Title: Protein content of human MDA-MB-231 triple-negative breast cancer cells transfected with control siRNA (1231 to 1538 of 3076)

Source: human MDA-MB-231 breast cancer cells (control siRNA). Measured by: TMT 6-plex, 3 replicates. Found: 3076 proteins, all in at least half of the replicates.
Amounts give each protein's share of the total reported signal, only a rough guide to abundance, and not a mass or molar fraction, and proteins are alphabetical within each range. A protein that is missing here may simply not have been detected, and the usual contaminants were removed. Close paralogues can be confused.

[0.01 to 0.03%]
ABHD14B (Putative protein-lysine deacylase ABHD14B); ADGRE5 (Adhesion G protein-coupled receptor E5); ADSL (Adenylosuccinate lyase); AIMP2 (Aminoacyl tRNA synthase complex-interacting multifunctional protein 2); AK4 (Adenylate kinase 4, mitochondrial); AKR7A2 (Aflatoxin B1 aldehyde reductase member 2); ANXA4 (Annexin A4); AP2A2 (AP-2 complex subunit alpha-2); ARFGAP1 (ADP-ribosylation factor GTPase-activating protein 1); ARL8B (ADP-ribosylation factor-like protein 8B); ATP5ME (ATP synthase F(0) complex subunit e, mitochondrial); ATP5MK (ATP synthase F(0) complex subunit k, mitochondrial); BAIAP2 (BAR/IMD domain-containing adapter protein 2); BANF1 (Barrier-to-autointegration factor); BLMH (Bleomycin hydrolase); BRD10 (Uncharacterized bromodomain-containing protein 10); BZW2 (eIF5-mimic protein 1); C11orf68 (UPF0696 protein C11orf68); CASP3 (Caspase-3).
CAT (Catalase); CBX1 (Chromobox protein homolog 1); CBX5 (Chromobox protein homolog 5); CCDC6 (Coiled-coil domain-containing protein 6); CCNA2 (Cyclin-A2); CD151 (CD151 antigen); CD2AP (CD2-associated protein); CD55 (Complement decay-accelerating factor); CD59 (CD59 glycoprotein); CDK2/CDK3 (Cyclin-dependent kinase 2); CHORDC1 (Cysteine and histidine-rich domain-containing protein 1); CLPTM1 (Putative lipid scramblase CLPTM1); CLPX (ATP-dependent clpX-like chaperone, mitochondrial); CPD (Carboxypeptidase D); CPOX (Oxygen-dependent coproporphyrinogen-III oxidase, mitochondrial); CPPED1 (Serine/threonine-protein phosphatase CPPED1); CPT1A (Carnitine O-palmitoyltransferase 1, liver isoform); CROCC (Rootletin); CSNK2A3/CSNK2A1 (Casein kinase II subunit alpha 3).
CUL1 (Cullin-1); CYB5B (Cytochrome b5 type B); DAZAP1 (DAZ-associated protein 1); DBI (Acyl-CoA-binding protein); DCTD (Deoxycytidylate deaminase); DDX19A (ATP-dependent RNA helicase DDX19A); DDX20 (Probable ATP-dependent RNA helicase DDX20); DDX39A (ATP-dependent RNA helicase DDX39A); DHRS7 (Dehydrogenase/reductase SDR family member 7); DNAJC11 (DnaJ homolog subfamily C member 11); DNMBP (Dynamin-binding protein); DPP3 (Dipeptidyl peptidase 3); DR1 (Protein Dr1); DYNC1LI1 (Cytoplasmic dynein 1 light intermediate chain 1); DYNLL2 (Dynein light chain 2, cytoplasmic); ECH1 (Delta(3,5)-Delta(2,4)-dienoyl-CoA isomerase, mitochondrial); EEF1E1 (Eukaryotic translation elongation factor 1 epsilon-1); EIF2B5 (Translation initiation factor eIF2B subunit epsilon); ELAC2 (Zinc phosphodiesterase ELAC protein 2).
ELMO2 (Engulfment and cell motility protein 2); ELOVL1 (Very long chain fatty acid elongase 1); EMC1 (ER membrane protein complex subunit 1); ENO2 (Gamma-enolase); ERAP1 (Endoplasmic reticulum aminopeptidase 1); ERGIC3 (Endoplasmic reticulum-Golgi intermediate compartment protein 3); ESYT2 (Extended synaptotagmin-2); EWSR1 (RNA-binding protein EWS); EXOSC6 (Exosome complex component MTR3); EXOSC8 (Exosome complex component RRP43); FAF2 (FAS-associated factor 2); FAM50A (Protein FAM50A); FERMT2 (Fermitin family homolog 2); FIP1L1 (Pre-mRNA 3'-end-processing factor FIP1); FKBP5 (Peptidyl-prolyl cis-trans isomerase FKBP5); FKBP8 (Peptidyl-prolyl cis-trans isomerase FKBP8); FMNL1 (Formin-like protein 1); FRG1 (Protein FRG1); FUNDC2 (FUN14 domain-containing protein 2).
GBA1 (Lysosomal acid glucosylceramidase); GET3 (ATPase GET3); GGCT (Gamma-glutamylcyclotransferase); GLRX (Glutaredoxin-1); GLS (Glutaminase kidney isoform, mitochondrial); GLTP (Glycolipid transfer protein); GOLM1 (Golgi membrane protein 1); GPHN (Gephyrin); GRWD1 (Glutamate-rich WD repeat-containing protein 1); GSN (Gelsolin); GSR (Glutathione reductase, mitochondrial); H1-2 (Histone H1.2); HAT1 (Histone acetyltransferase type B catalytic subunit); HDAC1 (Histone deacetylase 1); HDGFL2 (Hepatoma-derived growth factor-related protein 2); HEATR1 (HEAT repeat-containing protein 1); HEXB (Beta-hexosaminidase subunit beta); HMGB3 (High mobility group protein B3); HNRNPUL1 (Heterogeneous nuclear ribonucleoprotein U-like protein 1).
HRAS (GTPase HRas); HSPA14 (Heat shock 70 kDa protein 14); HSPG2 (Basement membrane-specific heparan sulfate proteoglycan core protein); HTT (Huntingtin); HYPK (Huntingtin-interacting protein K); IDH3A (Isocitrate dehydrogenase [NAD] subunit alpha, mitochondrial); IFI16 (Gamma-interferon-inducible protein 16); IGBP1 (Immunoglobulin-binding protein 1); IKBKG (NF-kappa-B essential modulator); IMUP (Immortalization up-regulated protein); IPO11 (Importin-11); IPO4 (Importin-4); ITGB4 (Integrin beta-4); LACTB2 (Endoribonuclease LACTB2); LAGE3 (EKC/KEOPS complex subunit LAGE3); LAMP1 (Lysosome-associated membrane glycoprotein 1); LRPAP1 (Alpha-2-macroglobulin receptor-associated protein); LRRFIP1 (Leucine-rich repeat flightless-interacting protein 1); LSM2 (U6 snRNA-associated Sm-like protein LSm2).
LSM4 (U6 snRNA-associated Sm-like protein LSm4); LYPLA1 (Acyl-protein thioesterase 1); MAN2A1 (Alpha-mannosidase 2); MAP2K1 (Dual specificity mitogen-activated protein kinase kinase 1); MAPK1 (Mitogen-activated protein kinase 1); MAPK14 (Mitogen-activated protein kinase 14); MASTL (Serine/threonine-protein kinase greatwall); MCM6 (DNA replication licensing factor MCM6); ME2 (NAD-dependent malic enzyme, mitochondrial); MESD (LRP chaperone MESD); MIF (Macrophage migration inhibitory factor); MRPS7 (Small ribosomal subunit protein uS7m); MSH2 (DNA mismatch repair protein Msh2); MYCBP (c-Myc-binding protein); MYDGF (Myeloid-derived growth factor); NAA25 (N-alpha-acetyltransferase 25, NatB auxiliary subunit); NAE1 (NEDD8-activating enzyme E1 regulatory subunit); NAPG (Gamma-soluble NSF attachment protein); NCAPH (Condensin complex subunit 2).
NCEH1 (Neutral cholesterol ester hydrolase 1); NDRG3 (Protein NDRG3); NDUFS1 (NADH-ubiquinone oxidoreductase 75 kDa subunit, mitochondrial); NENF (Neudesin); NGDN (Neuroguidin); NHERF2 (Na(+)/H(+) exchange regulatory cofactor NHE-RF2); NHP2 (H/ACA ribonucleoprotein complex subunit 2); NOP58 (Nucleolar protein 58); NOSIP (Nitric oxide synthase-interacting protein); NPTN (Neuroplastin); NRAS (GTPase NRas); NSDHL (Sterol-4-alpha-carboxylate 3-dehydrogenase, decarboxylating); NUDCD2 (NudC domain-containing protein 2); NUP214 (Nuclear pore complex protein Nup214); NUP98 (Nuclear pore complex protein Nup98-Nup96); OCIAD1 (OCIA domain-containing protein 1); OGFR (Opioid growth factor receptor); OGT (UDP-N-acetylglucosamine--peptide N-acetylglucosaminyltransferase 110 kDa subunit); PAFAH1B3 (Platelet-activating factor acetylhydrolase IB subunit alpha1).
PALLD (Palladin); PAPSS1 (Bifunctional 3'-phosphoadenosine 5'-phosphosulfate synthase 1); PATL1 (Protein PAT1 homolog 1); PCYT2 (Ethanolamine-phosphate cytidylyltransferase); PEF1 (Peflin); PFDN1 (Prefoldin subunit 1); PFKM (ATP-dependent 6-phosphofructokinase, muscle type); PGAM5 (Serine/threonine-protein phosphatase PGAM5, mitochondrial); PIN4 (Peptidyl-prolyl cis-trans isomerase NIMA-interacting 4); PITRM1 (Presequence protease, mitochondrial); PLOD2 (Procollagen-lysine,2-oxoglutarate 5-dioxygenase 2); PLOD3 (Multifunctional procollagen lysine hydroxylase and glycosyltransferase LH3); PMPCA (Mitochondrial-processing peptidase subunit alpha); PNPT1 (Polyribonucleotide nucleotidyltransferase 1, mitochondrial); POFUT1 (GDP-fucose protein O-fucosyltransferase 1); POLR1G (DNA-directed RNA polymerase I subunit RPA34); POLR2A (DNA-directed RNA polymerase II subunit RPB1); POLR2H (DNA-directed RNA polymerases I, II, and III subunit RPABC3); POR (NADPH--cytochrome P450 reductase).
PPM1F (Protein phosphatase 1F); PPME1 (Protein phosphatase methylesterase 1); PPP2R2A/PPP2R2B/PPP2R2C (Serine/threonine-protein phosphatase 2A 55 kDa regulatory subunit B alpha isoform); PPP2R5D (Serine/threonine-protein phosphatase 2A 56 kDa regulatory subunit delta isoform); PPWD1 (Peptidylprolyl isomerase domain and WD repeat-containing protein 1); PRPF3 (U4/U6 small nuclear ribonucleoprotein Prp3); PRPF38B (Pre-mRNA-splicing factor 38B); PRPSAP2 (Phosphoribosyl pyrophosphate synthase-associated protein 2); PSMB10 (Proteasome subunit beta type-10); PSMD9 (26S proteasome non-ATPase regulatory subunit 9); PSMG1 (Proteasome assembly chaperone 1); PSPC1 (Paraspeckle component 1); PYCR1 (Pyrroline-5-carboxylate reductase 1, mitochondrial); QDPR (Dihydropteridine reductase); RAB5A (Ras-related protein Rab-5A); RAB5B (Ras-related protein Rab-5B); RANBP3 (Ran-binding protein 3); RASA1 (Ras GTPase-activating protein 1); RB1 (Retinoblastoma-associated protein).
RBBP5 (Retinoblastoma-binding protein 5); RBM8A (RNA-binding protein 8A); RBX1 (E3 ubiquitin-protein ligase RBX1); RFC2 (Replication factor C subunit 2); RFC4 (Replication factor C subunit 4); RFC5 (Replication factor C subunit 5); RHOC (Rho-related GTP-binding protein RhoC); RIC8A (Chaperone Ric-8A); RNASEH2A (Ribonuclease H2 subunit A); ROCK1 (Rho-associated protein kinase 1); RPS15 (Small ribosomal subunit protein uS19); RRS1 (Ribosome biogenesis regulatory protein homolog); RSU1 (Ras suppressor protein 1); RTF2 (Replication termination factor 2); S100A16 (Protein S100-A16); SAE1 (SUMO-activating enzyme subunit 1); SAFB2 (Scaffold attachment factor B2); SART1 (U4/U6.U5 tri-snRNP-associated protein 1); SCFD1 (Sec1 family domain-containing protein 1).
SEMA7A (Semaphorin-7A); SERPINB8 (Serpin B8); SETD3 (Actin-histidine N-methyltransferase); SF3A2 (Splicing factor 3A subunit 2); SH3BGRL (Adapter SH3BGRL); SH3BGRL3 (SH3 domain-binding glutamic acid-rich-like protein 3); SH3GLB1 (Endophilin-B1); SLC25A1 (Tricarboxylate transport protein, mitochondrial); SLC25A13 (Electrogenic aspartate/glutamate antiporter SLC25A13, mitochondrial); SLC25A20 (Mitochondrial carnitine/acylcarnitine carrier protein); SLC7A1 (High affinity cationic amino acid transporter 1); SMAP (Small acidic protein); SMU1 (WD40 repeat-containing protein SMU1); SNAP23 (Synaptosomal-associated protein 23); SNRNP40 (U5 small nuclear ribonucleoprotein 40 kDa protein); SNRPD3 (Small nuclear ribonucleoprotein Sm D3); SNRPF (Small nuclear ribonucleoprotein F); SNRPN/SNRPB (Small nuclear ribonucleoprotein-associated protein N); SPAG9 (C-Jun-amino-terminal kinase-interacting protein 4).
SPCS2 (Signal peptidase complex subunit 2); SRA1 (Steroid receptor RNA activator 1); SRP54 (Signal recognition particle subunit SRP54); SRPK1 (SRSF protein kinase 1); SRPRB (Signal recognition particle receptor subunit beta); SRRM1 (Serine/arginine repetitive matrix protein 1); STT3B (Dolichyl-diphosphooligosaccharide--protein glycosyltransferase subunit STT3B); STUB1 (E3 ubiquitin-protein ligase CHIP); STX7 (Syntaxin-7); SUCLA2 (Succinate--CoA ligase [ADP-forming] subunit beta, mitochondrial); SUCLG1 (Succinate--CoA ligase [ADP/GDP-forming] subunit alpha, mitochondrial); SUMF2 (Inactive C-alpha-formylglycine-generating enzyme 2); TARDBP (TAR DNA-binding protein 43); TCEAL3/TCEAL6/TCEAL5 (Transcription elongation factor A protein-like 3); TGOLN2 (Trans-Golgi network integral membrane protein 2); THOC2 (THO complex subunit 2); TIMM50 (Mitochondrial import inner membrane translocase subunit TIM50); TIMM9 (Mitochondrial import inner membrane translocase subunit Tim9); TJP1 (Tight junction protein 1).
TK1 (Thymidine kinase, cytosolic); TMEM205 (Transmembrane protein 205); TMEM43 (Transmembrane protein 43); TOMM7 (Mitochondrial import receptor subunit TOM7 homolog); TPD52 (Tumor protein D52); TPX2 (Targeting protein for Xklp2); TSN (Translin); TWF1 (Twinfilin-1); TXNDC12 (Thioredoxin domain-containing protein 12); U2SURP (U2 snRNP-associated SURP motif-containing protein); UBE2D2 (Ubiquitin-conjugating enzyme E2 D2); UBE3C (Ubiquitin-protein ligase E3C); UGGT1 (UDP-glucose:glycoprotein glucosyltransferase 1); UMPS (Uridine 5'-monophosphate synthase); USP9X (Ubiquitin carboxyl-terminal hydrolase 9X); VAMP3 (Vesicle-associated membrane protein 3); VAMP8 (Vesicle-associated membrane protein 8); VAPB (Vesicle-associated membrane protein-associated protein B/C); VTA1 (Vacuolar protein sorting-associated protein VTA1 homolog).
WNK1 (Serine/threonine-protein kinase WNK1); XPNPEP1 (Xaa-Pro aminopeptidase 1); YME1L1 (ATP-dependent zinc metalloprotease YME1L1).

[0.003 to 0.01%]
ACAA2 (3-ketoacyl-CoA thiolase, mitochondrial); ALG1 (Chitobiosyldiphosphodolichol beta-mannosyltransferase); AQR (RNA helicase aquarius); BLVRB (Flavin reductase (NADPH)); CD9 (CD9 antigen); CFAP20 (Cilia- and flagella-associated protein 20); CHP1 (Calcineurin B homologous protein 1); DCP1A (mRNA-decapping enzyme 1A); DHCR7 (7-dehydrocholesterol reductase); DIDO1 (Death-inducer obliterator 1); DLGAP5 (Disks large-associated protein 5); DNTTIP2 (Deoxynucleotidyltransferase terminal-interacting protein 2); DYNLL1 (Dynein light chain 1, cytoplasmic); GALK1 (Galactokinase); GBF1 (Golgi-specific brefeldin A-resistance guanine nucleotide exchange factor 1); GPD2 (Glycerol-3-phosphate dehydrogenase, mitochondrial).
GTF2A1 (Transcription initiation factor IIA subunit 1); LSM3 (U6 snRNA-associated Sm-like protein LSm3); NCDN (Neurochondrin); NHERF1 (Na(+)/H(+) exchange regulatory cofactor NHE-RF1); NSRP1 (Nuclear speckle splicing regulatory protein 1); OGA (Protein O-GlcNAcase); OPTN (Optineurin); PABPN1 (Polyadenylate-binding protein 2); PPIH (Peptidyl-prolyl cis-trans isomerase H); RAB35 (Ras-related protein Rab-35); RAB3GAP1 (Rab3 GTPase-activating protein catalytic subunit); RAE1 (mRNA export factor RAE1); RAPH1 (Ras-associated and pleckstrin homology domains-containing protein 1); RHOG (Rho-related GTP-binding protein RhoG); RRM2 (Ribonucleoside-diphosphate reductase subunit M2); SMARCB1 (SWI/SNF-related matrix-associated actin-dependent regulator of chromatin subfamily B member 1).
SP100 (Nuclear autoantigen Sp-100); STAT3 (Signal transducer and activator of transcription 3); SYNE2 (Nesprin-2); TLN2 (Talin-2); TMED5 (Transmembrane emp24 domain-containing protein 5); TSPAN6 (Tetraspanin-6); YAP1 (Transcriptional coactivator YAP1).